Title: Os06g0604200 Phospholipase D, Oryza sativa

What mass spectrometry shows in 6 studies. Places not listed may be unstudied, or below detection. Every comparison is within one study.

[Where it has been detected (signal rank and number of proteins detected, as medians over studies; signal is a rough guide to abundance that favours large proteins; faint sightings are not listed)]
* leaf — rank 740 of 7500 (3 studies, 440 to 1700)
* shoot — rank 770 of 4300 (1 study)
* shoot (Oryza sativa with Rhizoctonia solani) — rank 820 of 4300 (1 study)
* seedling — rank 1600 of 4200 (1 study)

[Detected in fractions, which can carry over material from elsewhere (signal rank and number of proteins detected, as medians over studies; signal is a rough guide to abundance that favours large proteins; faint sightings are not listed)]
* etiolated seedling, plasma membrane — rank 130 of 1500 (1 study)
* leaf, plasma membrane — rank 330 of 2000 (1 study)